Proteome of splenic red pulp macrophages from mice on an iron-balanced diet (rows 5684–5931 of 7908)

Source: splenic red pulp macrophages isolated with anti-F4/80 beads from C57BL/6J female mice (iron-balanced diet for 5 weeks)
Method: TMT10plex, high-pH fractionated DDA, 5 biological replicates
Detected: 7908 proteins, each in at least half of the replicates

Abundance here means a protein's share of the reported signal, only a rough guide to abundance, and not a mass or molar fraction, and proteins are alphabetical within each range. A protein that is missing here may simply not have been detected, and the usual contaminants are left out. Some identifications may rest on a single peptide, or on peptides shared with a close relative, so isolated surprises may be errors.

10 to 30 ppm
2700097O09Rik – Protein 2700097O09Rik
Aatf – Protein AATF
Abcb1b – ATP-binding cassette, sub-family B (MDR/TAP), member 1B
Abcb4 – Phosphatidylcholine translocator ABCB4
Abcd4 – Lysosomal cobalamin transporter ABCD4
Abracl – Costars family protein ABRACL
Abt1 – Activator of basal transcription 1
Acvrl1 – Activin receptor type-1-like
Agap1 – Arf-GAP with GTPase, ANK repeat and PH domain-containing protein 1
Aida – Axin interactor, dorsalization-associated protein
Ankrd50 – Protein Ankrd50
Ap1s3 – AP-1 complex subunit sigma-3
Arhgef37 – Rho guanine nucleotide exchange factor 37
Arl1 – ADP-ribosylation factor-like protein 1
Arpin – Arpin
Asb3 – Ankyrin repeat and SOCS box protein 3
Asb6 – Ankyrin repeat and SOCS box protein 6
Asf1b – Histone chaperone ASF1B
Atg101 – Autophagy-related protein 101
Atp12a – Potassium-transporting ATPase alpha chain 2
Aurkb – Aurora kinase B
Bak1 – Bcl-2 homologous antagonist/killer
Basp1 – Brain acid soluble protein 1
Bckdk – [3-methyl-2-oxobutanoate dehydrogenase [lipoamide]] kinase, mitochondrial
Bcl2l14 – Apoptosis facilitator Bcl-2-like protein 14
Bet1l – BET1-like protein
Bin3 – Bridging integrator 3
Brms1 – BRMS1
Btbd2 – Protein Btbd2
Card6 – Protein Card6
Cd151 – CD151 antigen
Cd244 – Natural killer cell receptor 2B4
Cd37 – Tetraspanin
Cd81 – CD81 antigen
Cd86 – T-lymphocyte activation antigen CD86
Cdv3 – Protein CDV3
Cenpo – Centromere protein O
Cep135 – Centrosomal protein of 135 kDa
Cep250 – Centrosome-associated protein CEP250
Cep350 – Centrosome-associated protein 350
Chd9 – Chromodomain-helicase-DNA-binding protein 9
Chmp6 – Charged multivesicular body protein 6
Clec2d – C-type lectin domain family 2 member D
Cmc2 – COX assembly mitochondrial protein 2 homolog
Coq4 – Ubiquinone biosynthesis protein COQ4 homolog, mitochondrial
Coq7 – 5-demethoxyubiquinone hydroxylase, mitochondrial
Cox7b – Cytochrome c oxidase subunit 7B, mitochondrial
Csf2rb – Cytokine receptor common subunit beta
Ctnnb1 – Catenin beta-1
Ctso – Cathepsin O
Cyth3 – Cytohesin-3
Ddx28 – Probable ATP-dependent RNA helicase DDX28
Degs1 – Sphingolipid delta(4)-desaturase DES1
Dennd1b – DENN domain-containing protein 1B
Dgkh – Diacylglycerol kinase eta
Dhps – Deoxyhypusine synthase
Dmd – Dystrophin
Dnaja4 – DnaJ homolog subfamily A member 4
Dnmbp – Dynamin-binding protein
Dnttip1 – Deoxynucleotidyltransferase terminal-interacting protein 1
Dscc1 – Protein Dscc1
Dus2 – Dihydrouridine synthase 2-like (SMM1, S. cerevisiae)
Elf1 – E74-like factor 1
Emsy – BRCA2-interacting transcriptional repressor EMSY
Eny2 – Transcription and mRNA export factor ENY2
Fam133b – Protein FAM133B
Fam134a – Protein FAM134A
Fam234b – Protein FAM234B
Farp1 – FERM, ARHGEF and pleckstrin domain-containing protein 1
Fermt2 – Fermitin family homolog 2
Gas7 – Growth arrest-specific protein 7
Gatb – Glutamyl-tRNA(Gln) amidotransferase subunit B, mitochondrial
Gbp6 – Guanylate-binding protein 6
Gde1 – Glycerophosphodiester phosphodiesterase 1
Gemin6 – Gem-associated protein 6
Get1 – Guided entry of tail-anchored proteins factor 1
Gins1 – DNA replication complex GINS protein PSF1
Glb1l – Beta-galactosidase-1-like protein
Gm340 – Protein Gm340
Gng12 – Guanine nucleotide-binding protein subunit gamma
Gngt2 – Guanine nucleotide-binding protein subunit gamma
Gon4l – GON-4-like protein
Gpr35 – G protein-coupled receptor 35, isoform CRA_a
Gsg2 – Germ cell-specific gene 2
Gstm4 – Glutathione S-transferase Mu 4
Gtpbp8 – GTP-binding protein 8
Gucy1a1 – Guanylate cyclase soluble subunit alpha-1
H2-Q4 – Protein H2-Q4
Haus5 – HAUS augmin-like complex subunit 5
Havcr2 – Hepatitis A virus cellular receptor 2 homolog
Hfe – Hereditary hemochromatosis protein homolog
Hist1h2bp – Histone H2B type 1-P
Ice2 – Little elongation complex subunit 2
Igf1r – Tyrosine-protein kinase receptor
Ighv4-1 – Protein Ighv4-1
Ighv5-16 – Protein Ighv5-16
Ighv6-3 – Protein Ighv6-3
Ighv7-3 – Protein Ighv7-3
Igkv5-39 – Protein Igkv5-39
Il1b – Interleukin-1 beta
Itpkc – Inositol-trisphosphate 3-kinase C
Katnb1 – Katanin p80 WD40 repeat-containing subunit B1
Kctd21 – BTB/POZ domain-containing protein KCTD21
Kdm7a – Lysine-specific demethylase 7A
Klc2 – Kinesin light chain 2
Lair1 – Leukocyte-associated immunoglobulin-like receptor 1
Leprot – Leptin receptor gene-related protein
Lipo3 – Lipase
Lipt2 – Octanoyl-[acyl-carrier-protein]:protein N-octanoyltransferase LIPT2, mitochondrial
Lmtk2 – Serine/threonine-protein kinase LMTK2
Lrrc20 – Leucine-rich repeat-containing protein 20
Lrsam1 – E3 ubiquitin-protein ligase LRSAM1
Lsm5 – U6 snRNA-associated Sm-like protein LSm5
Luc7l – Luc7 homolog (S. cerevisiae)-like, isoform CRA_c
Man2a2 – Alpha-mannosidase 2x
Map2k5 – Dual specificity mitogen-activated protein kinase kinase 5
Map4k5 – Mitogen-activated protein kinase kinase kinase kinase
Meak7 – MTOR-associated protein MEAK7
Megf9 – Multiple EGF-like-domains 9
Mettl21A – Protein N-lysine methyltransferase METTL21A
Mfsd12 – Major facilitator superfamily domain-containing protein 12
Mief1 – Mitochondrial dynamics protein MID51
Mier3 – Mesoderm induction early response protein 3
Mllt6 – Protein Mllt6
Mospd1 – Motile sperm domain-containing protein 1
Mrpl18 – Large ribosomal subunit protein uL18m
Mrpl20 – Large ribosomal subunit protein bL20m
Mrpl49 – Large ribosomal subunit protein mL49
Mthfsd – Methenyltetrahydrofolate synthase domain-containing protein
Mtmr4 – Phosphatidylinositol-3,5-bisphosphate 3-phosphatase MTMR4
Mug2 – Murinoglobulin-2
Nacc1 – Nucleus accumbens-associated protein 1
Nbeal1 – Protein Nbeal1
Ncor2 – Nuclear receptor corepressor 2
Ndufv3 – NADH dehydrogenase [ubiquinone] flavoprotein 3, mitochondrial
Nfya – Nuclear transcription factor Y subunit alpha
Nkap – NF-kappa-B-activating protein
Nkg7 – Natural killer cell group 7 sequence, isoform CRA_a
Noc4l – Nucleolar complex protein 4 homolog
Nol8 – Nucleolar protein 8
Nop53 – Ribosome biogenesis protein NOP53
Nopchap1 – NOP protein chaperone 1
Nsa2 – Ribosome biogenesis protein NSA2 homolog
Ntmt1 – N-terminal Xaa-Pro-Lys N-methyltransferase 1
Olr1 – Oxidized low-density lipoprotein receptor 1
Otud4 – OTU domain-containing protein 4
P18528 – Ig heavy chain V region 6.96
P2ry12 – P2Y purinoceptor 12
Pank1 – Pantothenate kinase 1
Pcmtd2 – Protein-L-isoaspartate O-methyltransferase domain-containing protein 2
Pdcd2l – Programmed cell death protein 2-like
Pex3 – Peroxisomal biogenesis factor 3
Pfn2 – Profilin
Phyh – Phytanoyl-CoA dioxygenase, peroxisomal
Pigb – GPI alpha-1,2-mannosyltransferase 3
Pigx – Phosphatidylinositol-glycan biosynthesis class X protein
Plcd1 – 1-phosphatidylinositol 4,5-bisphosphate phosphodiesterase delta-1
Plekhg3 – Pleckstrin homology domain-containing family G member 3
Plpp3 – Phospholipid phosphatase 3
Plxnd1 – Plexin-D1
Pmp2 – Myelin P2 protein
Polr3f – DNA-directed RNA polymerase III subunit RPC6
Ppbp – Chemokine (C-X-C motif) ligand 7, isoform CRA_b
Ppcdc – Phosphopantothenoylcysteine decarboxylase
Ppp1r3d – Protein phosphatase 1 regulatory subunit
Prepl – Prolyl endopeptidase-like
Prps1l1 – Protein Prps1l1
Ptp4a1 – protein-tyrosine-phosphatase
Ptpn4 – Tyrosine-protein phosphatase non-receptor type 4
Pxmp4 – Peroxisomal membrane protein 4
Rab28 – Ras-related protein Rab-28
Rab7b – Ras-related protein Rab-7b
Rad18 – E3 ubiquitin-protein ligase RAD18
Rassf1 – Ras association domain-containing protein 1
Rb1 – Retinoblastoma-associated protein
Rbmx2 – RNA-binding motif protein, X-linked 2
Recql5 – ATP-dependent DNA helicase Q5
Rit1 – GTP-binding protein Rit1
Rnaset2b – Protein Rnaset2a
Rogdi – Protein rogdi homolog
Romo1 – Reactive oxygen species modulator 1
Rpp38 – Ribonuclease P protein subunit p38
Rps6kb1 – Ribosomal protein S6 kinase beta-1
Rrp7a – Ribosomal RNA-processing protein 7 homolog A
Rufy3 – Protein RUFY3
Rxrb – Retinoic acid receptor RXR-beta
Serpina1d – Alpha-1-antitrypsin 1-4
Sf3b5 – Splicing factor 3B subunit 5
Sigmar1 – Sigma non-opioid intracellular receptor 1
Sirt5 – NAD-dependent protein deacylase sirtuin-5, mitochondrial
Slc25a36 – Solute carrier family 25 member 36
Slc6a4 – Sodium-dependent serotonin transporter
Slfn14 – Protein SLFN14
Smn1 – Survival motor neuron protein
Smurf2 – E3 ubiquitin-protein ligase SMURF2
Snrk – SNF-related serine/threonine-protein kinase
Srp19 – Signal recognition particle 19 kDa protein
Ssbp3 – Single-stranded DNA-binding protein 3
St6gal1 – Beta-galactoside alpha-2,6-sialyltransferase 1
Stx17 – Syntaxin-17
Stx2 – Syntaxin-2
Surf1 – SURF1-like protein
Tbc1d23 – TBC1 domain family member 23
Tcf25 – Ribosome quality control complex subunit TCF25
Tfb1m – Dimethyladenosine transferase 1, mitochondrial
Tfdp1 – Transcription factor Dp-1
Thg1l – tRNA(His) guanylyltransferase
Thnsl2 – Threonine synthase-like 2
Timm29 – Mitochondrial import inner membrane translocase subunit Tim29
Timp2 – Metalloproteinase inhibitor 2
Tmco6 – Transmembrane and coiled-coil domain-containing protein 6
Tmem245 – Transmembrane protein 245
Tmem26 – Transmembrane protein 26
Tom1l2 – TOM1-like protein 2
Tomm5 – Mitochondrial import receptor subunit TOM5 homolog
Tonsl – Nuclear factor of kappa light polypeptide gene enhancer in B-cells inhibitor-like 2
Tpk1 – Thiamine pyrophosphokinase 1
Tpra1 – Transmembrane protein adipocyte-associated 1
Trim21 – E3 ubiquitin-protein ligase TRIM21
Trim5 – Protein Trim5
Trp53rkb – MCG14605, isoform CRA_c
Tsc22d2 – TSC22 domain family protein 2
Tspan8 – Tetraspanin-8
Ttc7b – Tetratricopeptide repeat protein 7B
Tusc3 – Dolichyl-diphosphooligosaccharide--protein glycosyltransferase subunit TUSC3
Txlng – Gamma-taxilin
Tyw3 – tRNA wybutosine-synthesizing protein 3 homolog
Ubac1 – Ubiquitin-associated domain-containing protein 1
Ubap2 – Ubiquitin-associated protein 2
Ube2d3 – Ubiquitin-conjugating enzyme E2 D3
Ube2l6 – Ubiquitin/ISG15-conjugating enzyme E2 L6
Ubl7 – Ubiquitin-like protein 7
Ubn1 – Ubinuclein-1
Ubxn2b – UBX domain-containing protein 2B
Ugcg – Ceramide glucosyltransferase
Usf2 – Upstream stimulatory factor 2
Vti1a – Vesicle transport through interaction with t-SNAREs homolog 1A
Wdr20 – MCG14935, isoform CRA_a
Wdr53 – WD repeat-containing protein 53
Wipi1 – WD repeat domain phosphoinositide-interacting protein 1
Wtap – MCG16685, isoform CRA_d
Wwp1 – NEDD4-like E3 ubiquitin-protein ligase WWP1
Xaf1 – XIAP-associated factor 1
Xxylt1 – Xyloside xylosyltransferase 1
Ybx3 – Y-box-binding protein 3
Zfyve27 – Protrudin
Znf593 – Zinc finger protein 593
Znf710 – Zinc finger protein 710